**Chromatin-associated partners of FLAG-tagged TCF7L1 in human H9 embryonic stem cells, anti-FLAG versus IgG immunoprecipitation [1-213 of 641]**

TCF7L1 is a TCF/LEF transcription factor of the Wnt/beta-catenin pathway that helps keep human embryonic stem cells pluripotent by restraining differentiation. H9 cells carrying a doxycycline-inducible FLAG-tagged TCF7L1 transgene were induced, cross-linked with formaldehyde, and their chromatin was digested and immunoprecipitated with anti-FLAG antibody or with normal mouse IgG (rapid immunoprecipitation mass spectrometry of endogenous proteins, RIME). Proteins enriched over the IgG control are candidate partners of TCF7L1 on chromatin.

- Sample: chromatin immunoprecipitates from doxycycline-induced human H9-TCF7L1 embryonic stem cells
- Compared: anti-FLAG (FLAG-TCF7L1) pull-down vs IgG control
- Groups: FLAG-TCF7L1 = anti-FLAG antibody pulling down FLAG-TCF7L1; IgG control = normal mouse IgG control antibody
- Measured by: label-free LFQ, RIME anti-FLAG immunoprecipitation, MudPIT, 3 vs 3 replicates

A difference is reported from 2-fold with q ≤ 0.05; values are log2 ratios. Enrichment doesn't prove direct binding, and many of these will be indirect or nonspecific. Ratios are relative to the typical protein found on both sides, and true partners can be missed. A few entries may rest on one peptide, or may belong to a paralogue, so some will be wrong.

Of 1959 proteins tested, 641 were enriched.

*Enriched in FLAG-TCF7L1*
id	protein	log2_ratio	consistent_replicates
B4DR36	cDNA FLJ56414, highly similar to Homo sapiens proline-, glutamic acid-, leucine-rich protein 1 (PELP1), mRNA	+5.9	3/3
B3KMR5	cDNA FLJ12434 fis, clone NT2RM1000037, highly similar to Homo sapiens KIAA0690 protein	+5.7	3/3
SRP9	Signal recognition particle 9 kDa protein	+5.3	3/3
NFRKB	Nuclear factor related to kappaB binding protein, isoform CRA_a	+5.2	3/3
TBL1XR1	F-box-like/WD repeat-containing protein TBL1XR1	+5.1	3/3
EXOSC2	Exosome complex component RRP4	+5.1	3/3
A8K6G9	cDNA FLJ76871, highly similar to Homo sapiens DEAH (Asp-Glu-Ala-His) box polypeptide 38 (DHX38), mRNA	+5.0	3/3
B2RD96	Tudor-interacting repair regulator protein	+5.0	3/3
MAT2A	S-adenosylmethionine synthase isoform type-2	+4.8	3/3
ZNF724	Zinc finger protein 724	+4.8	3/3
ANAPC5	Anaphase-promoting complex subunit 5	+4.7	3/3
B2RDP6	cDNA, FLJ96709, highly similar to Homo sapiens glutamate rich WD repeat protein GRWD (GRWD), mRNA	+4.7	3/3
HDGFL2	Hepatoma-derived growth factor-related protein 2	+4.6	3/3
MTA1	Metastasis-associated protein MTA1	+4.6	3/3
CTNNB1	Catenin beta-1	+4.5	3/3
POGZ	Pogo transposable element with ZNF domain	+4.3	3/3
BTBD14B	BTB (POZ) domain containing 14B, isoform CRA_a	+4.3	3/3
SMARCAD1	SWI/SNF-related matrix-associated actin-dependent regulator of chromatin subfamily A containing DEAD/H box 1	+4.2	3/3
PSMG2	Proteasome assembly chaperone 2	+4.1	3/3
CDC73	Parafibromin	+4.1	3/3
SALL2	Sal-like protein 2	+4.0	3/3
B4DYZ7	cDNA FLJ54316, highly similar to DNA polymerase subunit delta 3	+4.0	3/3
PPP1CA	Serine/threonine-protein phosphatase PP1-alpha catalytic subunit	+4.0	3/3
MYBBP1A	Myb-binding protein 1A	+4.0	3/3
SART3	Spliceosome associated factor 3, U4/U6 recycling protein	+3.9	3/3
POLD1	DNA polymerase	+3.9	3/3
KIN	DNA/RNA-binding protein KIN17	+3.9	3/3
ZNF326	DBIRD complex subunit ZNF326	+3.9	3/3
MBD3	Methyl-CpG-binding domain protein 3	+3.9	3/3
TXNDC9	Thioredoxin domain-containing protein 9	+3.8	3/3
SUDS3	Sin3 histone deacetylase corepressor complex component SDS3	+3.8	3/3
DNA2	DNA replication ATP-dependent helicase/nuclease DNA2	+3.8	3/3
POU5F1	POU domain protein	+3.8	3/3
POLD2	DNA polymerase delta subunit 2	+3.8	3/3
ASCC3	Activating signal cointegrator 1 complex subunit 3	+3.8	3/3
KDM5A	Lysine-specific demethylase 5A	+3.8	3/3
B2R665	cDNA, FLJ92810, highly similar to Homo sapiens protein phosphatase 1G (formerly 2C), magnesium-dependent, gamma isoform (PPM1G), mRNA	+3.8	3/3
PFDN2	Prefoldin subunit 2	+3.8	3/3
C14orf166	RNA transcription, translation and transport factor protein	+3.8	3/3
BRAT1	Integrator complex assembly factor BRAT1	+3.7	3/3
HDAC1	Histone deacetylase	+3.7	3/3
RBM17	RNA binding motif protein 17, isoform CRA_a	+3.7	3/3
B3KTJ9	cDNA FLJ38393 fis, clone FEBRA2007212	+3.7	3/3
PLRG1	Pleiotropic regulator 1	+3.6	3/3
WDR57	U5 small nuclear ribonucleoprotein 40 kDa protein	+3.6	3/3
HEL-211	Epididymis luminal protein 211	+3.6	3/3
LARP1	La-related protein 1	+3.6	3/3
SHPRH	E3 ubiquitin-protein ligase SHPRH	+3.6	3/3
ZNF121	Zinc finger protein 121	+3.6	3/3
ZCCHC8	Zinc finger CCHC domain-containing protein 8	+3.6	3/3
CBX5	Chromobox protein homolog 5	+3.6	3/3
CTBP2	C-terminal-binding protein 2	+3.6	3/3
NUP155	Nucleoporin 155kDa, isoform CRA_a	+3.5	3/3
B2RBR9	cDNA, FLJ95650, highly similar to Homo sapiens karyopherin (importin) beta 1 (KPNB1), mRNA	+3.5	3/3
SF3B6	Splicing factor 3B subunit 6	+3.5	3/3
MAGOH	Protein mago nashi homolog	+3.5	3/3
PSMB6	Proteasome subunit beta type-6	+3.5	3/3
PFKP	ATP-dependent 6-phosphofructokinase, platelet type	+3.5	3/3
DNAJB6	DnaJ homolog subfamily B member 6	+3.5	3/3
GNL3	Guanine nucleotide-binding protein-like 3	+3.5	3/3
SMARCC1	SWI/SNF related, matrix associated, actin dependent regulator of chromatin, subfamily c, member 1	+3.5	3/3
GFPT1	Glutamine--fructose-6-phosphate aminotransferase [isomerizing] 1	+3.4	3/3
ZNF207	BUB3-interacting and GLEBS motif-containing protein ZNF207	+3.4	3/3
HMG20A	High mobility group protein 20A	+3.4	3/3
CSE1L	Exportin-2	+3.4	3/3
FEN1	Flap endonuclease 1	+3.4	3/3
SET	Protein SET	+3.3	3/3
B4DTK7	cDNA FLJ61387, highly similar to Homo sapiens conserved nuclear protein NHN1 (NHN1), mRNA	+3.3	3/3
EIF3S2	Eukaryotic translation initiation factor 3 subunit I	+3.3	3/3
SEC63	SEC63-like (S. cerevisiae)	+3.3	3/3
A8K566	cDNA FLJ78246, highly similar to Homo sapiens splicing factor 3a, subunit 3, 60kDa (SF3A3), mRNA	+3.3	3/3
BAG4	BAG family molecular chaperone regulator 4	+3.2	3/3
B4DRG0	cDNA FLJ51764, highly similar to Histone deacetylase 1	+3.2	3/3
UBE2S	Ubiquitin-conjugating enzyme E2 S	+3.2	3/3
THRAP3	Thyroid hormone receptor-associated protein 3	+3.2	3/3
XPO5	Exportin-5	+3.2	3/3
UTP14A	U3 small nucleolar RNA-associated protein 14 homolog A	+3.2	3/3
SIRT1	NAD-dependent protein deacetylase sirtuin-1	+3.2	3/3
ORC3	Origin recognition complex subunit 3	+3.2	3/3
DKFZp686C1054	THUMP domain-containing protein 1	+3.1	3/3
MFAP1	Microfibrillar-associated protein 1	+3.1	3/3
B2RA15	Inhibitor of growth protein	+3.1	3/3
HMGB1	High-mobility group box 1, isoform CRA_a	+3.1	3/3
NUP210	Nuclear pore membrane glycoprotein 210	+3.1	3/3
MCM5	DNA helicase	+3.0	3/3
B7Z287	cDNA FLJ55197, highly similar to Protein FAM60A	+3.0	3/3
KAT7	Histone acetyltransferase KAT7	+3.0	3/3
PRMT1	Protein arginine N-methyltransferase 1	+3.0	3/3
DDX1	ATP-dependent RNA helicase DDX1	+3.0	3/3
B2RBM8	cDNA, FLJ95596, highly similar to Homo sapiens activity-dependent neuroprotector (ADNP), mRNA	+3.0	3/3
CTCF	Transcriptional repressor CTCF	+3.0	3/3
GEMIN5	Gem-associated protein 5	+2.9	3/3
SUMO1	Small ubiquitin-related modifier 1	+2.9	3/3
DBR1	Lariat debranching enzyme	+2.9	3/3
FADS2	Acyl-CoA 6-desaturase	+2.9	3/3
ZC3H11A	Zinc finger CCCH domain-containing protein 11A	+2.9	3/3
SMN1	Survival motor neuron protein	+2.9	3/3
HSPC152	Uncharacterized protein	+2.9	3/3
CCDC6	Coiled-coil domain containing 6, isoform CRA_a	+2.9	3/3
A8K492	cDNA FLJ76789, highly similar to Homo sapiens methionine-tRNA synthetase (MARS), mRNA	+2.9	3/3
YWHAG	14-3-3 protein gamma	+2.9	3/3
CWC27	Spliceosome-associated protein CWC27 homolog	+2.9	3/3
GMPS	GMP synthase [glutamine-hydrolyzing]	+2.9	3/3
CBX3	Chromobox homolog 3 (HP1 gamma homolog, Drosophila)	+2.9	3/3
B3KXW2	cDNA FLJ46178 fis, clone TESTI4003944, highly similar to Homo sapiens zinc finger protein 532 (ZNF532), mRNA	+2.9	3/3
ELAC2	ElaC homolog 2 (E. coli), isoform CRA_b	+2.8	3/3

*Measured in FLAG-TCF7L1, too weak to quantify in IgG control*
gene	description	replicates_detected
CPSF3	Cleavage and polyadenylation specificity factor subunit 3	3/3
SRP14	Signal recognition particle 14 kDa protein	3/3
PAF1	Paf1, RNA polymerase II associated factor, homolog (S. cerevisiae), isoform CRA_a	3/3
SENP3	Sentrin-specific protease 3	3/3
CTNNBL1	Beta-catenin-like protein 1	3/3
IPO7	Importin-7	3/3
UBXN7	UBX domain-containing protein 7	3/3
A8K4T6	cDNA FLJ76282, highly similar to Homo sapiens proteasome (prosome, macropain) 26S subunit, non-ATPase, 5 (PSMD5), mRNA	3/3
HNRPA3	Heterogeneous nuclear ribonucleoprotein A3, isoform CRA_a	3/3
WTAP	Pre-mRNA-splicing regulator WTAP	3/3
B2RBY4	DNA primase	3/3
PCNP	PEST proteolytic signal-containing nuclear protein	3/3
A0A142I7X2	NUP98/PHF23 fusion 2 protein	3/3
YY1	Transcriptional repressor protein YY1	3/3
LSM4	U6 snRNA-associated Sm-like protein LSm4	3/3
THOC5	THO complex subunit 5	3/3
B4DES9	cDNA FLJ55959, highly similar to LIM domain kinase 2 (EC 2.7.11.1)	3/3
MORC3	MORC family CW-type zinc finger protein 3	3/3
A8K245	cDNA FLJ75441, highly similar to Homo sapiens vaccinia related kinase 1 (VRK1), mRNA	3/3
PRPF38A	Pre-mRNA-splicing factor 38A	3/3
CSRP2	Cysteine and glycine-rich protein 2, isoform CRA_a	3/3
GPATCH8	G patch domain-containing protein 8	3/3
CFDP1	Craniofacial development protein 1	3/3
NACA	Nascent polypeptide-associated complex subunit alpha, muscle-specific form	3/3
B4DWA6	cDNA FLJ60094, highly similar to F-actin capping protein subunit beta	3/3
SPDL1	Protein Spindly	3/3
LASP1	LIM and SH3 domain protein 1	3/3
UBAP2L	Ubiquitin-associated protein 2-like	3/3
VDAC3	Non-selective voltage-gated ion channel VDAC3	3/3
EMSY	BRCA2-interacting transcriptional repressor EMSY	3/3
MACROH2A2	Core histone macro-H2A.2	3/3
LRRC41	Leucine-rich repeat-containing protein 41	3/3
UBE2I	SUMO-conjugating enzyme UBC9	3/3
LSM2	U6 snRNA-associated Sm-like protein LSm2	3/3
SAMD1	Sterile alpha motif domain-containing protein 1	3/3
PIAS1	Protein inhibitor of activated STAT1	3/3
TIMM50	Translocase of inner mitochondrial membrane 50 homolog (Yeast), isoform CRA_b	3/3
MNAT1	CDK-activating kinase assembly factor MAT1	3/3
KIF2A	Kinesin-like protein KIF2A	3/3
LSM3	cDNA, FLJ92476, highly similar to Homo sapiens LSM3 homolog, U6 small nuclear RNA associated (S. cerevisiae) (LSM3), mRNA	3/3
CARHSP1	Calcium-regulated heat-stable protein 1	3/3
UBN2	Ubinuclein-2	3/3
MEAF6	Chromatin modification-related protein MEAF6	3/3
A8K9A4	cDNA FLJ75154, highly similar to Homo sapiens heterogeneous nuclear ribonucleoprotein C (C1/C2), mRNA	3/3
SDAD1	Protein SDA1 homolog	3/3
CCNK	Cyclin-K	3/3
PRPF38B	Pre-mRNA-splicing factor 38B	3/3
PHF14	PHD finger protein 14	3/3
SF4	Splicing factor 4	3/3
HIRA	Protein HIRA	3/3
CFAP20	Cilia- and flagella-associated protein 20	3/3
EIF3G	Eukaryotic translation initiation factor 3 subunit G	3/3
RPS21	Small ribosomal subunit protein eS21	3/3
FDPS	Farnesyl pyrophosphate synthase	3/3
DHX34	Probable ATP-dependent RNA helicase DHX34	3/3
SSBP3	Single-stranded DNA-binding protein 3	3/3
Q8WVX7	Ribosomal protein S19	3/3
MED23	Mediator of RNA polymerase II transcription subunit 23	3/3
LSM6	U6 snRNA-associated Sm-like protein LSm6	3/3
ETF1	Eukaryotic peptide chain release factor subunit 1	3/3
PHF8	Histone lysine demethylase PHF8	3/3
GTF2E1	General transcription factor IIE subunit 1	3/3
TMA16	Translation machinery-associated protein 16	3/3
PAPOLG	Poly(A) polymerase gamma	3/3
JMJD1B	JMJD1B protein	3/3
RBM7	RNA binding motif protein 7	3/3
PAPOLA	Poly(A) polymerase alpha	3/3
STT3A	Dolichyl-diphosphooligosaccharide--protein glycosyltransferase subunit STT3A	3/3
ZFHX2	Zinc finger homeobox protein 2	3/3
WDR62	WD repeat-containing protein 62	3/3
CPNE1	Copine-1	3/3
RBM12B	RNA-binding protein 12B	3/3
ADSS	Adenylosuccinate synthetase isozyme 2	3/3
PUS1	Pseudouridylate synthase 1 homolog	3/3
DPY30	Protein dpy-30 homolog	3/3
DCAF1	DDB1- and CUL4-associated factor 1	3/3
BCORL1	BCL-6 corepressor-like protein 1	3/3
PFDN1	Prefoldin subunit 1	3/3
TRERF1	Breast cancer anti-estrogen resistance 2	3/3
BMS1	Ribosome biogenesis protein BMS1 homolog	3/3
DHX37	Probable ATP-dependent RNA helicase DHX37	3/3
TOP3A	DNA topoisomerase 3-alpha	3/3
CRSP8	Cofactor required for Sp1 transcriptional activation, subunit 8, 34kDa, isoform CRA_b	3/3
CXXC1	CXXC-type zinc finger protein 1	3/3
PPIH	Peptidyl-prolyl cis-trans isomerase H	3/3
NLE1	Notchless protein homolog 1	3/3
UHRF2	E3 ubiquitin-protein ligase UHRF2	3/3
EIF6	Eukaryotic translation initiation factor 6	3/3
POLR2L	DNA-directed RNA polymerases I, II, and III subunit RPABC5	3/3
WDR26	WD repeat-containing protein 26	3/3
SSR4	Translocon-associated protein subunit delta	3/3
KPNA3	Importin subunit alpha-4	3/3
CRABP2	Cellular retinoic acid-binding protein 2	3/3
CAAP1	Caspase activity and apoptosis inhibitor 1	3/3
ZMYM1	Zinc finger MYM-type protein 1	3/3
EXOSC4	Exosome complex component RRP41	3/3
JARID2	Protein Jumonji	3/3
ESRP2	Epithelial splicing regulatory protein 2	3/3
TIMM44	Mitochondrial import inner membrane translocase subunit TIM44	3/3
MED4	Mediator of RNA polymerase II transcription subunit 4	3/3
UBR7	Putative E3 ubiquitin-protein ligase UBR7	3/3
B2R4D5	Actin-related protein 2/3 complex subunit 3	3/3
Q2F838	Eukaryotic translation elongation factor 1 gamma	3/3
MTAP	S-methyl-5'-thioadenosine phosphorylase	3/3
CNDP2	Cytosolic non-specific dipeptidase	3/3
RYBP	RING1 and YY1-binding protein	3/3
CIAPIN1	Anamorsin	3/3

Beta-catenin (CTNNB1) and the corepressor TBL1XR1, both known TCF/LEF partners, are strongly enriched with the bait, as are the NuRD subunits MTA1 and MBD3 and the PAF1 complex member parafibromin (CDC73), with PAF1 itself detected only in the FLAG pull-down. The values are enrichment over an antibody background rather than amounts in the cell, and the bait is an overexpressed transgene, so some partners may reflect above-normal TCF7L1 levels. Several rows carry only cDNA clone names, which identify the protein poorly.